NEK6 – Serine/threonine-protein kinase Nek6 in Homo sapiens [Q9HC98]

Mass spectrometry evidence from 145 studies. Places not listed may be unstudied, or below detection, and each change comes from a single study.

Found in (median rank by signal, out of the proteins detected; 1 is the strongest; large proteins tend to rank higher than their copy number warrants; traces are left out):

- iPSC-derived astrocytes (Homo sapiens with JC polyomavirus): no. 1400 of 7600 (1 study)
- LGG275 astrocytoma cells: no. 1400 of 5300 (1 study)
- glioma stem cells: no. 2200 of 8500 (2 studies)
- germinal vesicle oocytes: no. 2000 of 6000 (1 study)
- mature monocyte-derived dendritic cells: no. 1600 of 3800 (1 study)
- OVCAR-3 cells: no. 2300 of 7300 (1 study)
- monocyte-derived mature dendritic cells: no. 1700 of 3900 (1 study)
- THP-1 macrophages (Homo sapiens with Vaccinia virus): no. 2400 of 7200 (1 study)
- 2-cell embryo: no. 2400 of 6100 (1 study)
- THP-1 macrophages: no. 2200 of 4900 (5 studies, 1500 to 3700)
- SNU-423 cells: no. 2500 of 6600 (1 study)
- neutrophils: no. 1600 of 2500 (1 study)
- T2 cells: no. 2200 of 4700 (1 study)
- cultured adipocytes: no. 2500 of 6000 (1 study)
- HT-1080 cells: no. 2100 of 4200 (1 study)
- mature monocyte-derived dendritic cells (Homo sapiens with human herpesvirus 1): no. 2100 of 3800 (1 study)
- monocyte-derived macrophages: no. 2600 of 5700 (3 studies, 1900 to 3500)
- DAOY cells: no. 2900 of 7000 (1 study)
- SK-MEL-147 cells: no. 3100 of 8000 (1 study)
- foreskin fibroblasts: no. 3000 of 7200 (1 study)
- monocyte-derived mature dendritic cells (Homo sapiens with Human alphaherpesvirus 2): no. 2200 of 3900 (1 study)
- ARPE-19 cells: no. 2900 of 6600 (2 studies, 2100 to 3700)
- mature monocyte-derived dendritic cells (Homo sapiens with human herpesvirus 2): no. 2200 of 3800 (1 study)
- IMR-90 cells: no. 3200 of 7500 (1 study)
- OECM-1 cells: no. 3000 of 6700 (1 study)
- monocyte-derived mature dendritic cells (Homo sapiens with Human alphaherpesvirus 1): no. 2300 of 3900 (1 study)
- HepG2 cells: no. 3400 of 8200 (3 studies, 2900 to 5400)
- HMy2.C1R cells: no. 3300 of 7700 (1 study)
- THP-1 cells (Homo sapiens with Mycobacterium marinum): no. 2100 of 3100 (1 study)
- lentoid bodies: no. 3600 of 8700 (1 study)
- skin fibroblasts: no. 3300 of 7300 (2 studies, 3200 to 3500)
- Huh7 cells (Homo sapiens with MERS coronavirus): no. 3200 of 6900 (1 study)
- A-498 cells: no. 3300 of 7400 (1 study)
- LM2 cells: no. 3300 of 7100 (1 study)
- osteoblasts: no. 3300 of 7100 (1 study)
- microglia: no. 3500 of 7200 (1 study)
- GAMG cells: no. 3400 of 6600 (1 study)
- fibroblasts: no. 3500 of 7000 (2 studies, 2800 to 4200)
- iPSC-derived microglia: no. 3400 of 6700 (2 studies, 3200 to 3700)
- A549 cells: no. 3800 of 7800 (2 studies, 2600 to 5000)
- HFFF-TERT fibroblasts (Homo sapiens with Vaccinia virus): no. 3600 of 6900 (2 studies, 1900 to 5200)
- NALM-6 cells: no. 3900 of 8100 (1 study)
- aortic smooth muscle cells: no. 3200 of 5300 (1 study)
- HFFF-TERT fibroblasts: no. 3600 of 6900 (2 studies, 2000 to 5300)
- OV231 cells: no. 3700 of 7200 (1 study)
- HCCLM3 cells: no. 3400 of 5800 (1 study)
- Huh7 cells (Homo sapiens with Severe acute respiratory syndrome coronavirus 2): no. 3900 of 7600 (1 study)
- HFFF-TERT fibroblasts (Homo sapiens with human cytomegalovirus): no. 3400 of 5800 (1 study)
- cerebral organoids: no. 3900 of 7800 (1 study)
- Huh7 cells: no. 3900 of 7600 (3 studies, 3500 to 6200)
- NCI-H1975 cells: no. 4000 of 7900 (1 study)
- GSC456 glioblastoma stem cells: no. 3800 of 7000 (1 study)
- craniopharyngioma: no. 3300 of 5300 (1 study)
- BLM cells: no. 4100 of 7700 (1 study)
- jejunal enteroids: no. 3800 of 6700 (1 study)
- A673 cells: no. 3700 of 6300 (1 study)
- OVCAR-8 cells: no. 3800 of 6600 (1 study)
- placenta barrier model: no. 4000 of 7200 (1 study)
- LNCaP cells: no. 4500 of 8800 (1 study)
- BT-549 cells: no. 4100 of 7500 (1 study)
- 293T cells: no. 4200 of 7600 (1 study)
- 293T cells (Homo sapiens with Severe acute respiratory syndrome coronavirus 2): no. 4200 of 7600 (1 study)
- NCI-H660 cells: no. 4700 of 9500 (1 study)
- fibroblasts (Homo sapiens with Murine respirovirus): no. 4200 of 7300 (1 study)
- bone marrow mesenchymal stem cells: no. 4100 of 7100 (1 study)
- SUM159PT cells: no. 4000 of 6400 (1 study)
- osteosarcoma cells: no. 4200 of 7100 (1 study)
- BT-474 cells: no. 4500 of 8000 (2 studies, 2500 to 6400)
- tumor pericytes: no. 3700 of 5600 (1 study)
- Huh7 cells (Homo sapiens with SARS coronavirus): no. 4000 of 6500 (1 study)
- Hep3B2.1-7 cells: no. 4100 of 6600 (1 study)
- BT-20 cells: no. 4500 of 8100 (1 study)
- RCC4 cells: no. 4000 of 6300 (1 study)
- THP-1 cells: no. 4000 of 6100 (5 studies, 3000 to 4800)
- renal proximal tubular epithelial cells: no. 4400 of 7500 (1 study)
- 1BR3-hTERT cells: no. 4400 of 7400 (1 study)
- LPS141 cells: no. 4600 of 8200 (1 study)
- HL-60 cells: no. 3900 of 5900 (1 study)
- MRC-5 cells: no. 4000 of 5900 (1 study)
- iPSC-derived midbrain dopaminergic neurons: no. 4300 of 6800 (2 studies, 4200 to 4300)
- EBC-1 cells: no. 4300 of 7100 (1 study)
- renal proximal tubular epithelial cells (Homo sapiens with BK polyomavirus): no. 4500 of 7500 (1 study)
- melanoma cells: no. 4500 of 7400 (1 study)
- MDA-MB-231 cells: no. 4800 of 8500 (6 studies, 3900 to 6300)
- HFFF-TERT fibroblasts (Homo sapiens with Human betaherpesvirus 5): no. 4100 of 6200 (1 study)
- giant cell tumor of bone cells: no. 4400 of 7000 (1 study)
- HEK293T cells: no. 4800 of 8200 (4 studies, 4600 to 5400)
- H441 cells: no. 4600 of 7700 (2 studies, 4200 to 5100)
- SK-MEL-2 cells: no. 4700 of 8000 (1 study)
- K562 cells: no. 4800 of 8100 (1 study)
- differentiated neural progenitor cells: no. 4100 of 5900 (1 study)
- MDA-MB-468 cells: no. 5600 of 11000 (1 study)
- MRC-5 cells (Homo sapiens with Simian adenovirus Y25 with Severe acute respiratory syndrome coronavirus 2): no. 4100 of 5900 (1 study)
- TIG-3 cells: no. 4400 of 6700 (1 study)
- HMC3 cells: no. 4900 of 8200 (1 study)
- OV81.2 cells: no. 4600 of 7200 (1 study)
- iPSC-derived endothelial cells: no. 4500 of 6700 (1 study)
- SW620 cells: no. 4600 of 7200 (1 study)
- valve interstitial cells: no. 4800 of 7600 (1 study)
- prostate cancer organoids: no. 4700 of 7100 (1 study)
- mesangial cells: no. 4600 of 6800 (1 study)
- HUVEC: no. 4900 of 7500 (2 studies, 3800 to 5900)
- cardiac endothelial cells: no. 5200 of 8400 (1 study)
- HAP1 cells: no. 4900 of 7600 (3 studies, 4700 to 5200)
- brain endothelial cells: no. 5200 of 8500 (1 study)
- embryoid bodies: no. 4800 of 7200 (1 study)
- MCF7 cells: no. 5300 of 8600 (1 study)
- embryonic stem cells: no. 5500 of 9200 (2 studies, 5000 to 6000)
- DLD-1 cells: no. 5100 of 8100 (2 studies, 3600 to 6600)
- 1321N1 cells: no. 6000 of 11000 (1 study)
- fibroblasts (Homo sapiens with Human betaherpesvirus 5): no. 4800 of 6900 (1 study)
- MEL202 R625G-DEG cells: no. 5200 of 7900 (1 study)
- mesenchymal stem cells: no. 5000 of 7500 (1 study)
- HEK293 cells: no. 5800 of 9800 (2 studies, 5200 to 6300)
- hTERT RPE-1 cells: no. 5200 of 7800 (2 studies, 4500 to 5900)
- kidney endothelial cells: no. 5400 of 8500 (1 study)
- blood outgrowth endothelial cells: no. 5400 of 8300 (1 study)
- aortic endothelial cells: no. 5500 of 8600 (1 study)
- HCT116 cells: no. 6000 of 9900 (2 studies, 5900 to 6100)
- PC-3 cells: no. 5800 of 9000 (1 study)
- liver endothelial cells: no. 5800 of 8400 (1 study)
- LS180 cells: no. 6600 of 11000 (1 study)
- lung endothelial cells: no. 5900 of 8500 (1 study)
- kidney tubular epithelial cells: no. 6100 of 9200 (1 study)
- head and neck squamous cell carcinoma tumor: no. 6200 of 9200 (1 study)
- A375 cells: no. 6200 of 9000 (1 study)

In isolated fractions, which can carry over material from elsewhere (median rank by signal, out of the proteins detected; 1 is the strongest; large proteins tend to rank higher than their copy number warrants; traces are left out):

- IMR-90 cells, insoluble fraction: no. 1500 of 7300 (1 study)

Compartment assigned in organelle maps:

- nucleus: Flp-In 293 cells, SGBS preadipocytes

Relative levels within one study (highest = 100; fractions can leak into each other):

- thyroid cancer cells 100, kidney cancer cell lines 84, haematopoietic and lymphoid cancer cell lines 65, pleura cancer cell lines 62, down to prostate cancer cell lines 36
- HCC1187 cells 100, HCC1569 cells 81, HCC1954 cells 74, BT-549 cells 60, down to LCC2 cells 49
- T47D cells 100, MDA-MB-157 cells 86, HCC1419 cells 77, BT-20 cells 77, down to SUM149PT cells 34
- foreskin fibroblasts 100, embryoid bodies 38, induced pluripotent stem cells 30
- CCRF-SB cells 100, COG-LL-356h cells 95, 380 cells 82, COG-LL-355h cells 79, down to MOLT-14 cells 13
- RPE1 cells 100, U2OS cells 52, HEK293T cells 35, HCT116 cells 28
- SK-MEL-147 cells 100, NCI-H1975 cells 63, BLM cells 58, LPS141 cells 45, down to SK-MEL-2 cells 42

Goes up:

- primary B cells isolated from human peripheral blood and cultured | EBV infection (28 days) vs uninfected | 2.3-fold (n=3)
- embryoid bodies differentiated from human HS980 embryonic stem cells vs human HS980 embryonic stem cells | embryoid body differentiation vs undifferentiated stem cells | 1.3-fold (n=3)
- human HCC827 lung adenocarcinoma cells | gefitinib-resistant HCC827/GR vs parental HCC827 | 1.7-fold (n=3)
- human iPSC-derived endothelial cells vs human induced pluripotent stem cells | iPSC-derived endothelial cells (day 21) vs undifferentiated iPSCs | 9-fold (n=3)
- human Ff-I01 iPSCs differentiated into hepatocyte-like cells in 2D culture | day 11 of differentiation vs day 0 iPSCs | 1.9-fold (n=3)
- human Ff-I01 iPSCs differentiated into hepatocyte-like cells in 2D culture | day 13 of differentiation vs day 0 iPSCs | 2.2-fold (n=3)
- human Ff-I01 iPSCs differentiated into hepatocyte-like cells in 2D culture | day 21 of differentiation vs day 0 iPSCs | 2.9-fold (n=3)
- human MCF7 breast cancer cells | tamoxifen-resistant (TAMR) cells with 4-hydroxytamoxifen vs parental cells in normal medium | 1.5-fold (n=3)
- human SW620 colorectal adenocarcinoma cells vs human SW480 colorectal adenocarcinoma cells | SW620 vs SW480 cells | 1.9-fold (n=3)
- human U1 promonocytic cells latently infected with HIV-1 | prostratin vs untreated | 3.1-fold (n=3)

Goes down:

- human A375 melanoma cells | vemurafenib (24 h) vs untreated | quantified only in untreated (n=3)
- cultured human cells | covalent PIN1 inhibitor CL41 vs DMSO | 1.3-fold (n=2)
- human neural stem cells differentiated in culture for 14 days vs human neural stem cells in culture | 14 days of differentiation (PBS) vs undifferentiated | quantified only in undifferentiated (n=3)
- patient-derived GNS166 glioma stem cells cultured as adherent neural stem cell cultures | 5 µM FRB44 vs untreated | 1.7-fold (n=4)
- patient-derived GNS166 glioma stem cells cultured as adherent neural stem cell cultures | 5 µM FRB56 vs untreated | 2.3-fold (n=4)
- human HCT-116 colon cancer cells | CB039 (24 h) vs DMSO | 1.5-fold (n=4)
- human HEK cells with inducible His-tagged SPG7 | doxycycline-induced SPG7 E409Q vs uninduced (DMSO) | 1.8-fold (n=5)
- human HepG2 hepatoma cells | diclofenac vs DMSO vehicle | 1.5-fold (n=3)
- total lysate of human IMR90 lung fibroblasts | replicative senescent vs proliferative | 1.6-fold (n=4)
- proliferative early-passage human IMR90 lung fibroblasts | DMAG-17 (3 days) vs untreated | 1.6-fold (n=3)
- human induced pluripotent stem cells 201B7 vs human dermal fibroblasts HDF1388 in culture | iPSC 201B7 vs parental dermal fibroblasts | 2.4-fold (n=3)
- human jejunal enteroids derived from adult stem cells | apical-out suspension culture vs Matrigel culture, both in differentiation medium for 6 days | 3.2-fold (n=4)
- immortalized human KM155C25 skeletal muscle satellite cells | differentiation day 1 (24 h) vs proliferating myoblasts (day -1) | 1.4-fold (n=3)
- immortalized human KM155C25 skeletal muscle satellite cells | differentiation day 4 (96 h) vs proliferating myoblasts (day -1) | 1.3-fold (n=3)
- human LNCaP cells | compound T (48 h) vs DMSO | quantified only in LNCaP DMSO (n=3)
- human MCF7 breast cancer cells | long-term estrogen-deprived (LTED) vs parental, both serum-starved and unstimulated | 2-fold (n=3)
- human MM.1S multiple myeloma cells | YKL-06-102 (24 h) vs DMSO | 1.4-fold (n=2)
- human MOLM-14 acute myeloid leukemia cells | crenolanib plus HPI-1 combination vs DMSO control | 1.5-fold (n=3)
- human NCI-H1944 lung adenocarcinoma cells | IFN-γ (48 h) vs no IFN-γ, both with negative control siRNA | 1.6-fold (n=3)
- human NCI-H1944 lung adenocarcinoma cells | IFN-γ (48 h) vs no IFN-γ, both with PTP4A1 siRNA | 1.4-fold (n=3)
- human PaTu-8902 pancreatic cancer cells | 5 uM brequinar (24 h) vs DMSO | 1.4-fold (n=3)
- human PaTu-8988T pancreatic cancer cells | 5 uM brequinar (24 h) vs DMSO | 1.3-fold (n=3)
- human PC3 cells | compound T (48 h) vs DMSO | 3.2-fold (n=3)
- patient-derived organoids from metastatic prostate cancer (line B110L) | olaparib plus abiraterone vs olaparib alone (24 h) | 2.1-fold (n=2)
- human ReNcell neural stem cells differentiated into neurons | day 3 vs day 0 of neuronal induction, 2D culture | 1.7-fold (n=2)
- human ReNcell neural stem cells differentiated into neurons | day 8 vs day 0 of neuronal induction, 2D culture | 1.4-fold (n=2)
- human ReNcell neural stem cells differentiated into neurons | day 3 vs day 0 of neuronal induction, 3D culture | 1.8-fold (n=2)
- human ReNcell neural stem cells differentiated into neurons | day 8 vs day 0 of neuronal induction, 3D culture | 1.3-fold (n=2)
- in vitro differentiated human SGBS adipocytes | 10 µM TBBPA vs DMSO (8 days) | 3-fold (n=4)
- small extracellular vesicles from human triple-negative breast cancer cells | chloroquine vs untreated | 1.3-fold (n=3)
- human naive pluripotent stem cells differentiated in 2D culture toward trophectoderm | 2% DMSO vs N2B27 medium without DMSO | 1.6-fold
- human UM-Chor1 chordoma cells expressing Cas9 | TBXT-inhibiting DARPin D4 vs control DARPin E3_5, both with non-targeting sgRNA | quantified only in control (n=3)

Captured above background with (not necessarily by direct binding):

- anti-FLAG pull-downs from human Flp-In T-REx HEK293 cells inducibly expressing V5-FLAG-tagged GCase or empty vector | E326K GCase pull-down vs empty vector control | 15-fold (n=2)
- anti-FLAG pull-downs from human Flp-In T-REx HEK293 cells inducibly expressing V5-FLAG-tagged GCase or empty vector | L444P GCase pull-down vs empty vector control | 13-fold (n=2)

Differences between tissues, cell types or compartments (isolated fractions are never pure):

- Homo sapiens | fibroblasts vs iPSCs | 3.1-fold higher (n=3)
- human neural stem cells | nucleus vs cytosol | 2-fold lower (n=4)

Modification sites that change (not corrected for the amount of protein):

- S199 phosphorylation (Q9HC98): human OVCAR5 ovarian cancer cells | cisplatin for 24 h vs untreated, V5-CT45 cells | 6.1-fold lower (n=4)